Small-molecule profile of whole blood from sedentary adult male C57BL/6J mice

Trunk blood was taken after decapitation from 20-week-old male C57BL/6J mice kept for six weeks in cages with a locked running wheel, the sedentary controls of a voluntary exercise study. The blood was lysed with a protein extraction reagent, deproteinized by ultrafiltration, extracted with chloroform-methanol-water and analysed by gas chromatography-mass spectrometry with library-based identification.

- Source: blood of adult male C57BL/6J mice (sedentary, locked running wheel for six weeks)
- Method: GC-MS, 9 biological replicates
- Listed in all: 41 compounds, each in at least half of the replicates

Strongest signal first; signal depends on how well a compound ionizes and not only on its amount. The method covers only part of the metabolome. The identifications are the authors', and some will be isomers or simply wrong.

- Lactic acid
- Urea
- Palmitic acid
- Oleic acid
- Stearic acid
- Citric acid
- Pyroglutamic acid
- Alanine
- Glutamic acid
- Serine
- Cholesterol
- Tyrosine
- Glycine
- Glutamine
- Malic acid
- Lysine
- Tryptophan
- Leucine
- DHA
- Uric acid
- Threonine
- Aspartic acid
- Asparagine
- Methionine
- Phenylalanine
- Myristic acid
- Palmitoleic acid
- Nicotinamide
- Glycolic acid
- Methylmalonic acid
- 3-Hydroxybutyric acid
- Pentadecanoic acid
- Isoleucine
- Fumaric acid
- N-Acetylaspartic acid
- Capric acid
- beta-Alanine
- 2-Hydroxyisobutyric acid
- Pipecolic acid
- 2-Oxoadipic acid
- Valine

Lactic acid and urea lead the list, followed by the common long-chain fatty acids palmitic, oleic and stearic acid, and then citric acid and amino acids. This is typical of circulating metabolites. Because this is whole trunk blood and not plasma, red-cell contents contribute.